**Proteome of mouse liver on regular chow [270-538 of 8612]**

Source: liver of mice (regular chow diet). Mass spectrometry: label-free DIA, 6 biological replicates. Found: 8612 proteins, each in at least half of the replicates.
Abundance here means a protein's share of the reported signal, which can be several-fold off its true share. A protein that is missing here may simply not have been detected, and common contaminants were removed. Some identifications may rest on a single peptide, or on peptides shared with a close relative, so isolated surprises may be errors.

| rank | gene name | protein | abundance (%) |
| --- | --- | --- | --- |
| 270 | Fasn | Fatty acid synthase | 0.061 |
| 271 | Ndrg2 | Protein NDRG2 | 0.061 |
| 272 | Akr7a2 | Aflatoxin B1 aldehyde reductase member 2 | 0.061 |
| 273 | Slc27a2 | Long-chain fatty acid transport protein 2 | 0.061 |
| 274 | Slc27a5 | Long-chain fatty acid transport protein 5 | 0.061 |
| 275 | Akr1c14 | 3-alpha-hydroxysteroid dehydrogenase type 1 | 0.061 |
| 276 | Pgrmc1 | Membrane-associated progesterone receptor component 1 | 0.06 |
| 277 | Nme2 | Nucleoside diphosphate kinase B | 0.06 |
| 278 | Rpn1 | Dolichyl-diphosphooligosaccharide--protein glycosyltransferase subunit 1 | 0.059 |
| 279 | Slc25a13 | Electrogenic aspartate/glutamate antiporter SLC25A13, mitochondrial | 0.059 |
| 280 | Rdx | Radixin | 0.059 |
| 281 | Eef1g | Elongation factor 1-gamma | 0.059 |
| 282 | Rps21 | Small ribosomal subunit protein eS21 | 0.059 |
| 283 | Pebp1 | Phosphatidylethanolamine-binding protein 1 | 0.058 |
| 284 | Spr | Sepiapterin reductase | 0.058 |
| 285 | Q91V76 | Ester hydrolase C11orf54 homolog | 0.058 |
| 286 | Uqcrc2 | Cytochrome b-c1 complex subunit 2, mitochondrial | 0.058 |
| 287 | Atp5f1d | ATP synthase F(1) complex subunit delta, mitochondrial | 0.058 |
| 288 | Vdac1 | Non-selective voltage-gated ion channel VDAC1 | 0.058 |
| 289 | Cyp3a11 | Cytochrome P450 3A11 | 0.057 |
| 290 | Fkbp2 | Peptidyl-prolyl cis-trans isomerase FKBP2 | 0.057 |
| 291 | Ctsb | Cathepsin B | 0.057 |
| 292 | Rpl6 | Large ribosomal subunit protein eL6 | 0.057 |
| 293 | Pipox | Peroxisomal sarcosine oxidase | 0.057 |
| 294 | Maob | Amine oxidase [flavin-containing] B | 0.057 |
| 295 | Ces2e | Pyrethroid hydrolase Ces2e | 0.057 |
| 296 | Actn4 | Alpha-actinin-4 | 0.057 |
| 297 | Sucla2 | Succinate--CoA ligase [ADP-forming] subunit beta, mitochondrial | 0.057 |
| 298 | Lactb2 | Endoribonuclease LACTB2 | 0.056 |
| 299 | Pecr | Peroxisomal trans-2-enoyl-CoA reductase | 0.056 |
| 300 | Aco2 | Aconitate hydratase, mitochondrial | 0.056 |
| 301 | Ndufs1 | NADH-ubiquinone oxidoreductase 75 kDa subunit, mitochondrial | 0.055 |
| 302 | Pzp | Pregnancy zone protein | 0.055 |
| 303 | Aco1 | Cytoplasmic aconitate hydratase | 0.054 |
| 304 | Ethe1 | Persulfide dioxygenase ETHE1, mitochondrial | 0.054 |
| 305 | Phb1 | Prohibitin 1 | 0.054 |
| 306 | Cyp27a1 | Sterol 26-hydroxylase, mitochondrial | 0.054 |
| 307 | Sod2 | Superoxide dismutase [Mn], mitochondrial | 0.054 |
| 308 | Kmo | Kynurenine 3-monooxygenase | 0.054 |
| 309 | Etfdh | Electron transfer flavoprotein-ubiquinone oxidoreductase, mitochondrial | 0.054 |
| 310 | Snd1 | Staphylococcal nuclease domain-containing protein 1 | 0.053 |
| 311 | Abhd14b | Putative protein-lysine deacylase ABHD14B | 0.053 |
| 312 | Pklr | Pyruvate kinase PKLR | 0.053 |
| 313 | Rps19 | Small ribosomal subunit protein eS19 | 0.053 |
| 314 | Abcd3 | ATP-binding cassette sub-family D member 3 | 0.053 |
| 315 | Cdc42ep4 | Cdc42 effector protein 4 | 0.052 |
| 316 | Ctsd | Cathepsin D | 0.052 |
| 317 | Hacl1 | 2-hydroxyacyl-CoA lyase 1 | 0.052 |
| 318 | Prdx2 | Peroxiredoxin-2 | 0.052 |
| 319 | Rpl24 | Large ribosomal subunit protein eL24 | 0.052 |
| 320 | Mug1 | Murinoglobulin-1 | 0.051 |
| 321 | Rps10 | Small ribosomal subunit protein eS10 | 0.051 |
| 322 | Prdx3 | Thioredoxin-dependent peroxide reductase, mitochondrial | 0.051 |
| 323 | Blvrb | Flavin reductase (NADPH) | 0.051 |
| 324 | Pabpc1 | Polyadenylate-binding protein 1 | 0.051 |
| 325 | Rps9 | Small ribosomal subunit protein uS4 | 0.051 |
| 326 | Sar1b | Small COPII coat GTPase SAR1B | 0.051 |
| 327 | Suclg2 | Succinate--CoA ligase [GDP-forming] subunit beta, mitochondrial | 0.051 |
| 328 | Gpi | Glucose-6-phosphate isomerase | 0.051 |
| 329 | Atp1a1 | Sodium/potassium-transporting ATPase subunit alpha-1 | 0.05 |
| 330 | Col1a2 | Collagen alpha-2(I) chain | 0.05 |
| 331 | Hal | Histidine ammonia-lyase | 0.05 |
| 332 | Cisd1 | CDGSH iron-sulfur domain-containing protein 1 | 0.049 |
| 333 | Cs | Citrate synthase, mitochondrial | 0.049 |
| 334 | Pdia6 | Protein disulfide-isomerase A6 | 0.049 |
| 335 | Apoe | Apolipoprotein E | 0.049 |
| 336 | Anxa5 | Annexin A5 | 0.049 |
| 337 | Ddt | D-dopachrome decarboxylase | 0.048 |
| 338 | Khk | Ketohexokinase | 0.048 |
| 339 | Rpl7a | Large ribosomal subunit protein eL8 | 0.048 |
| 340 | Acadvl | Very long-chain specific acyl-CoA dehydrogenase, mitochondrial | 0.047 |
| 341 | Hoga1 | 4-hydroxy-2-oxoglutarate aldolase, mitochondrial | 0.047 |
| 342 | Pdia4 | Protein disulfide-isomerase A4 | 0.047 |
| 343 | Hsd17b13 | 17-beta-hydroxysteroid dehydrogenase 13 | 0.047 |
| 344 | Shmt2 | Serine hydroxymethyltransferase, mitochondrial | 0.047 |
| 345 | Kyat3 | Kynurenine--oxoglutarate transaminase 3 | 0.047 |
| 346 | Dstn | Destrin | 0.047 |
| 347 | Slc25a1 | Tricarboxylate transport protein, mitochondrial | 0.046 |
| 348 | Eif5a | Eukaryotic translation initiation factor 5A-1 | 0.046 |
| 349 | Ugt2b36 | UDP-glucuronosyltransferase | 0.046 |
| 350 | Ehhadh | Peroxisomal bifunctional enzyme | 0.046 |
| 351 | Ptms | Parathymosin | 0.046 |
| 352 | Taldo1 | Transaldolase | 0.046 |
| 353 | Echdc2 | Enoyl-CoA hydratase domain-containing protein 2, mitochondrial | 0.046 |
| 354 | Rps17 | Small ribosomal subunit protein eS17 | 0.045 |
| 355 | Serpina1d | Alpha-1-antitrypsin 1-4 | 0.045 |
| 356 | Pdhb | Pyruvate dehydrogenase E1 component subunit beta, mitochondrial | 0.045 |
| 357 | Aldh3a2 | Aldehyde dehydrogenase family 3 member A2 | 0.044 |
| 358 | Dhdh | Trans-1,2-dihydrobenzene-1,2-diol dehydrogenase | 0.044 |
| 359 | Aass | Alpha-aminoadipic semialdehyde synthase, mitochondrial | 0.044 |
| 360 | Pnpo | Pyridoxine-5'-phosphate oxidase | 0.044 |
| 361 | Vim | Vimentin | 0.043 |
| 362 | Ugt2b37 | UDP-glucuronosyltransferase | 0.043 |
| 363 | Rps24 | Small ribosomal subunit protein eS24 | 0.043 |
| 364 | Cpt2 | Carnitine O-palmitoyltransferase 2, mitochondrial | 0.043 |
| 365 | Atp5mf | ATP synthase F(0) complex subunit f, mitochondrial | 0.043 |
| 366 | H2az1/H2az2 | Histone H2A.Z | 0.043 |
| 367 | Hsd3b5 | NADPH-dependent 3-keto-steroid reductase Hsd3b5 | 0.043 |
| 368 | Tpm3 | Tropomyosin alpha-3 chain | 0.043 |
| 369 | Fgb | Fibrinogen beta chain | 0.042 |
| 370 | Ddost | Dolichyl-diphosphooligosaccharide--protein glycosyltransferase 48 kDa subunit | 0.042 |
| 371 | Cyp1a2 | Cytochrome P450 1A2 | 0.042 |
| 372 | Acat2 | Acetyl-CoA acetyltransferase, cytosolic | 0.042 |
| 373 | H1-0 | Histone H1.0 | 0.042 |
| 374 | Decr2 | Peroxisomal 2,4-dienoyl-CoA reductase [(3E)-enoyl-CoA-producing] | 0.041 |
| 375 | Dld | Dihydrolipoyl dehydrogenase, mitochondrial | 0.041 |
| 376 | Cyp7b1 | Cytochrome P450 7B1 | 0.041 |
| 377 | Anxa6 | Annexin A6 | 0.041 |
| 378 | Eef1d | Elongation factor 1-delta | 0.041 |
| 379 | Ndufs8 | NADH dehydrogenase [ubiquinone] iron-sulfur protein 8, mitochondrial | 0.041 |
| 380 | Tpp1 | Tripeptidyl-peptidase 1 | 0.041 |
| 381 | Shmt1 | Serine hydroxymethyltransferase, cytosolic | 0.041 |
| 382 | Ssr1 | Translocon-associated protein subunit alpha | 0.041 |
| 383 | Rpl21 | Large ribosomal subunit protein eL21 | 0.041 |
| 384 | Cltc | Clathrin heavy chain 1 | 0.041 |
| 385 | Kynu | Kynureninase | 0.041 |
| 386 | Pnp | Purine nucleoside phosphorylase | 0.041 |
| 387 | Hint1 | Adenosine 5'-monophosphoramidase HINT1 | 0.04 |
| 388 | Rpl36 | Large ribosomal subunit protein eL36 | 0.04 |
| 389 | Vapb | Vesicle-associated membrane protein-associated protein B | 0.04 |
| 390 | Pdha1 | Pyruvate dehydrogenase E1 component subunit alpha, somatic form, mitochondrial | 0.04 |
| 391 | Ndufb3 | NADH dehydrogenase [ubiquinone] 1 beta subcomplex subunit 3 | 0.04 |
| 392 | Sod1 | Superoxide dismutase [Cu-Zn] | 0.04 |
| 393 | Ugdh | UDP-glucose 6-dehydrogenase | 0.04 |
| 394 | Rps23 | Small ribosomal subunit protein uS12 | 0.04 |
| 395 | Rab1a | Ras-related protein Rab-1A | 0.04 |
| 396 | Hibadh | 3-hydroxyisobutyrate dehydrogenase, mitochondrial | 0.039 |
| 397 | Pgam1 | Phosphoglycerate mutase 1 | 0.039 |
| 398 | Hdlbp | Vigilin | 0.039 |
| 399 | Rpl10a | Large ribosomal subunit protein uL1 | 0.039 |
| 400 | Rpl37a | Large ribosomal subunit protein eL43 | 0.039 |
| 401 | Hnrnpk | Heterogeneous nuclear ribonucleoprotein K | 0.039 |
| 402 | Sult1a1 | Sulfotransferase 1A1 | 0.039 |
| 403 | Naca | Nascent polypeptide-associated complex subunit alpha, muscle-specific form | 0.039 |
| 404 | Akr1d1 | Aldo-keto reductase family 1 member D1 | 0.038 |
| 405 | Aifm1 | Apoptosis-inducing factor 1, mitochondrial | 0.038 |
| 406 | Vdac3 | Non-selective voltage-gated ion channel VDAC3 | 0.038 |
| 407 | Serpina1a | Alpha-1-antitrypsin 1-1 | 0.038 |
| 408 | Alad | Delta-aminolevulinic acid dehydratase | 0.038 |
| 409 | Cyp4a12a | Cytochrome P450 4A12A | 0.038 |
| 410 | Sec14l4 | SEC14-like protein 4 | 0.038 |
| 411 | Pcca | Propionyl-CoA carboxylase alpha chain, mitochondrial | 0.037 |
| 412 | Hpx | Hemopexin | 0.037 |
| 413 | Acaa1b | 3-ketoacyl-CoA thiolase B, peroxisomal | 0.037 |
| 414 | Ndufb10 | NADH dehydrogenase [ubiquinone] 1 beta subcomplex subunit 10 | 0.037 |
| 415 | Nqo2 | Ribosyldihydronicotinamide dehydrogenase [quinone] | 0.037 |
| 416 | Nit2 | Omega-amidase NIT2 | 0.037 |
| 417 | Pdia5 | Protein disulfide-isomerase A5 | 0.037 |
| 418 | Psma7 | Proteasome subunit alpha type-7 | 0.037 |
| 419 | Rpl23a | Large ribosomal subunit protein uL23 | 0.037 |
| 420 | Cyp3a13 | Cytochrome P450 3A13 | 0.036 |
| 421 | Hnrnpu | Heterogeneous nuclear ribonucleoprotein U | 0.036 |
| 422 | Cox6b1 | Cytochrome c oxidase subunit 6B1 | 0.036 |
| 423 | Ube2n | Ubiquitin-conjugating enzyme E2 N | 0.036 |
| 424 | Gstt1 | Glutathione S-transferase theta-1 | 0.036 |
| 425 | Hagh | Hydroxyacylglutathione hydrolase, mitochondrial | 0.036 |
| 426 | Ndufa8 | NADH dehydrogenase [ubiquinone] 1 alpha subcomplex subunit 8 | 0.035 |
| 427 | Rpl7 | Large ribosomal subunit protein uL30 | 0.035 |
| 428 | Psmb6 | Proteasome subunit beta type-6 | 0.035 |
| 429 | H2ac4/H2ac6/H2ac7/… | Histone H2A type 1-B | 0.035 |
| 430 | Sult1d1 | Sulfotransferase 1 family member D1 | 0.035 |
| 431 | Dhrs4 | Dehydrogenase/reductase SDR family member 4 | 0.035 |
| 432 | Gdi2 | Rab GDP dissociation inhibitor beta | 0.035 |
| 433 | Myl6 | Myosin light polypeptide 6 | 0.034 |
| 434 | Ces1 | Liver carboxylesterase 1 | 0.034 |
| 435 | Ndufa10 | NADH dehydrogenase [ubiquinone] 1 alpha subcomplex subunit 10, mitochondrial | 0.034 |
| 436 | Hsp90aa1 | Heat shock protein HSP 90-alpha | 0.034 |
| 437 | Cyp2c23 | Cytochrome P450 2C44 | 0.034 |
| 438 | Fga | Fibrinogen alpha chain | 0.034 |
| 439 | Acox2 | Peroxisomal acyl-coenzyme A oxidase 2 | 0.034 |
| 440 | Uba1 | Ubiquitin-like modifier-activating enzyme 1 | 0.034 |
| 441 | Gclm | Glutamate--cysteine ligase regulatory subunit | 0.034 |
| 442 | Ca2 | Carbonic anhydrase 2 | 0.034 |
| 443 | Psma4 | Proteasome subunit alpha type-4 | 0.034 |
| 444 | Gclc | Glutamate--cysteine ligase catalytic subunit | 0.034 |
| 445 | Psme1 | Proteasome activator complex subunit 1 | 0.034 |
| 446 | Rps11 | Small ribosomal subunit protein uS17 | 0.034 |
| 447 | Hsd17b8 | (3R)-3-hydroxyacyl-CoA dehydrogenase | 0.034 |
| 448 | Gstm2 | Glutathione S-transferase Mu 2 | 0.034 |
| 449 | Rpl13a | Large ribosomal subunit protein uL13 | 0.033 |
| 450 | Rps15 | Small ribosomal subunit protein uS19 | 0.033 |
| 451 | Fdps | Farnesyl pyrophosphate synthase | 0.033 |
| 452 | Rrbp1 | Ribosome-binding protein 1 | 0.033 |
| 453 | Ran | GTP-binding nuclear protein Ran | 0.033 |
| 454 | Amdhd1 | Probable imidazolonepropionase | 0.033 |
| 455 | Cbr1 | Carbonyl reductase [NADPH] 1 | 0.033 |
| 456 | Aspdh | Aspartate dehydrogenase domain-containing protein | 0.033 |
| 457 | Pccb | Propionyl-CoA carboxylase beta chain, mitochondrial | 0.033 |
| 458 | Rpl5 | Large ribosomal subunit protein uL18 | 0.033 |
| 459 | Pck1 | Phosphoenolpyruvate carboxykinase, cytosolic [GTP] | 0.033 |
| 460 | Gc | Vitamin D-binding protein | 0.033 |
| 461 | Idi1 | Isopentenyl-diphosphate Delta-isomerase 1 | 0.033 |
| 462 | Arfip1 | Arfaptin-1 | 0.033 |
| 463 | Eif3j1/Eif3j2 | Eukaryotic translation initiation factor 3 subunit J-A | 0.033 |
| 464 | Aldh1b1 | Aldehyde dehydrogenase X, mitochondrial | 0.032 |
| 465 | Acly | ATP-citrate synthase | 0.032 |
| 466 | Rpl12 | Large ribosomal subunit protein uL11 | 0.032 |
| 467 | Rap1a | Ras-related protein Rap-1A | 0.032 |
| 468 | Lasp1 | LIM and SH3 domain protein 1 | 0.032 |
| 469 | Ndufv2 | NADH dehydrogenase [ubiquinone] flavoprotein 2, mitochondrial | 0.032 |
| 470 | Hyou1 | Hypoxia up-regulated protein 1 | 0.032 |
| 471 | Tufm | Elongation factor Tu, mitochondrial | 0.032 |
| 472 | Ttc39c | Tetratricopeptide repeat protein 39C | 0.032 |
| 473 | Cyp2c70 | Cytochrome P450 2C70 | 0.032 |
| 474 | Ugt1a6b | UDP-glucuronosyltransferase | 0.032 |
| 475 | Akr1c19 | Aldo-keto reductase family 1, member C19 | 0.032 |
| 476 | Rps6 | Small ribosomal subunit protein eS6 | 0.031 |
| 477 | Amacr | Alpha-methylacyl-CoA racemase | 0.031 |
| 478 | Rpl9 | Large ribosomal subunit protein uL6 | 0.031 |
| 479 | Iqgap2 | Ras GTPase-activating-like protein IQGAP2 | 0.031 |
| 480 | Aldh1a7 | Aldehyde dehydrogenase, cytosolic 1 | 0.031 |
| 481 | Rpl13 | Large ribosomal subunit protein eL13 | 0.031 |
| 482 | Fdx1 | Adrenodoxin, mitochondrial | 0.031 |
| 483 | Nat8f1 | N-acetyltransferase 8F1 | 0.031 |
| 484 | Ugt3a2 | UDP-glucuronosyltransferase 3A2 | 0.031 |
| 485 | Gstk1 | Glutathione S-transferase kappa 1 | 0.031 |
| 486 | Ganab | Neutral alpha-glucosidase AB | 0.031 |
| 487 | Rps27l | Small ribosomal subunit protein eS27-like | 0.03 |
| 488 | Mettl7a1 | Methyltransferase like 7A1 | 0.03 |
| 489 | Serpina1e | Alpha-1-antitrypsin 1-5 | 0.03 |
| 490 | Sec23a | Protein transport protein Sec23A | 0.03 |
| 491 | Gchfr | GTP cyclohydrolase 1 feedback regulatory protein | 0.03 |
| 492 | Cyp2c54 | Cytochrome P450 2C54 | 0.03 |
| 493 | Vdac2 | Non-selective voltage-gated ion channel VDAC2 | 0.03 |
| 494 | Nipsnap3b | Protein NipSnap homolog 3B | 0.03 |
| 495 | Cryz | Quinone oxidoreductase | 0.03 |
| 496 | Uqcrb | Cytochrome b-c1 complex subunit 7 | 0.029 |
| 497 | Bckdha | 2-oxoisovalerate dehydrogenase subunit alpha, mitochondrial | 0.029 |
| 498 | Coasy | Bifunctional coenzyme A synthase | 0.029 |
| 499 | Rpn2 | Dolichyl-diphosphooligosaccharide--protein glycosyltransferase subunit 2 | 0.029 |
| 500 | Hsd3b3 | 3 beta-hydroxysteroid dehydrogenase/Delta 5-->4-isomerase type 3 | 0.029 |
| 501 | Hp | Haptoglobin | 0.029 |
| 502 | Slc2a2 | Solute carrier family 2, facilitated glucose transporter member 2 | 0.029 |
| 503 | Ndufa9 | NADH dehydrogenase [ubiquinone] 1 alpha subcomplex subunit 9, mitochondrial | 0.029 |
| 504 | Gatd3 | Glutamine amidotransferase-like class 1 domain-containing protein 3, mitochondrial | 0.029 |
| 505 | Ugt1a9 | UDP-glucuronosyltransferase 1A9 | 0.029 |
| 506 | Celf1 | CUGBP Elav-like family member 1 | 0.029 |
| 507 | Ndufa7 | NADH dehydrogenase [ubiquinone] 1 alpha subcomplex subunit 7 | 0.029 |
| 508 | Qprt | Nicotinate-nucleotide pyrophosphorylase [carboxylating] | 0.029 |
| 509 | Dpp4 | Dipeptidyl peptidase 4 | 0.029 |
| 510 | Anp32a | Acidic leucine-rich nuclear phosphoprotein 32 family member A | 0.029 |
| 511 | Gpx4 | Phospholipid hydroperoxide glutathione peroxidase GPX4 | 0.029 |
| 512 | Cct3 | T-complex protein 1 subunit gamma | 0.029 |
| 513 | Acsm5 | Acyl-coenzyme A synthetase ACSM5, mitochondrial | 0.029 |
| 514 | Rpl15 | Large ribosomal subunit protein eL15 | 0.028 |
| 515 | Msra | Mitochondrial peptide methionine sulfoxide reductase | 0.028 |
| 516 | Rpl26 | Large ribosomal subunit protein uL24 | 0.028 |
| 517 | Ttc36 | Tetratricopeptide repeat protein 36 | 0.028 |
| 518 | Nherf1 | Na(+)/H(+) exchange regulatory cofactor NHE-RF1 | 0.028 |
| 519 | Acsl5 | Long-chain-fatty-acid--CoA ligase 5 | 0.028 |
| 520 | Slc38a3 | Sodium-coupled neutral amino acid transporter 3 | 0.028 |
| 521 | Cyp4v2 | Cytochrome P450 4V2 | 0.028 |
| 522 | Rab7a | Ras-related protein Rab-7a | 0.028 |
| 523 | Eef1b | Elongation factor 1-beta | 0.028 |
| 524 | Sec61b | Protein transport protein Sec61 subunit beta | 0.028 |
| 525 | Dbt | Lipoamide acyltransferase component of branched-chain alpha-keto acid dehydrogenase complex, mitochondrial | 0.028 |
| 526 | Ces2c | Acylcarnitine hydrolase | 0.028 |
| 527 | Dpys | Dihydropyrimidinase | 0.028 |
| 528 | Nat8f2 | N-acetyltransferase family 8 member 2 | 0.027 |
| 529 | Iigp1 | Interferon-inducible GTPase 1 | 0.027 |
| 530 | Acy3 | N-acyl-aromatic-L-amino acid amidohydrolase (carboxylate-forming) | 0.027 |
| 531 | Slc25a20 | Mitochondrial carnitine/acylcarnitine carrier protein | 0.027 |
| 532 | Pa2g4 | Proliferation-associated protein 2G4 | 0.027 |
| 533 | Idh2 | Isocitrate dehydrogenase [NADP], mitochondrial | 0.027 |
| 534 | Sds | L-serine dehydratase/L-threonine deaminase | 0.027 |
| 535 | Fbl | rRNA 2'-O-methyltransferase fibrillarin | 0.027 |
| 536 | Hnrnpa3 | Heterogeneous nuclear ribonucleoprotein A3 | 0.027 |
| 537 | Cycs | Cytochrome c, somatic | 0.027 |
| 538 | C3 | Complement C3 | 0.027 |